## NAPRT, Nicotinate phosphoribosyltransferase in Felis catus

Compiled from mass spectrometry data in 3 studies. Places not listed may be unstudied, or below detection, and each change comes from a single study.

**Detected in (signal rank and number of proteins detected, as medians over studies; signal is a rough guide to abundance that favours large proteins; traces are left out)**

  renal cortex  #540 of 2600 (1 study)
  renal medulla  #670 of 2400 (1 study)
  blood serum  #810 of 1600 (1 study)
  connective tissue  #990 of 1800 (1 study)